UBA2 – SUMO-activating enzyme subunit 2 in Sus scrofa [A0A287B2C5]

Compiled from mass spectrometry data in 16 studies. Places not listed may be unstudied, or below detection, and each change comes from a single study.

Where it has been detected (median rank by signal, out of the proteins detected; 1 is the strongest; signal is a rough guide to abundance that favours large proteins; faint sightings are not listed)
endometrium  rank 1100 of 5100 (1 study)
granulosa cells  rank 1100 of 4300 (1 study)
lung  rank 1200 of 4600 (1 study)
peripheral blood mononuclear cells  rank 1000 of 2800 (1 study)
airway leukocytes  rank 970 of 2400 (1 study)
breast  rank 930 of 2200 (1 study)
lung  rank 1400 of 4200 (2 studies, 1000 to 1800)
cecum  rank 1300 of 3500 (1 study)
lung lower lobe  rank 1200 of 3200 (1 study)
lung upper lobe  rank 1300 of 2900 (1 study)
stomach fundus  rank 1200 of 2400 (1 study)
liver  rank 1800 of 5600 (1 study)
heart left ventricle  rank 1500 of 3500 (1 study)
pancreas  rank 2000 of 6000 (1 study)
kidney  rank 1600 of 3300 (1 study)
anterior pituitary cells  rank 2200 of 6400 (1 study)
IPEC-J2 cells (Sus scrofa with Salmonella enterica)  rank 1300 of 2100 (1 study)
cerebral cortex  rank 2100 of 4600 (1 study)
caudate nucleus  rank 2500 of 5100 (1 study)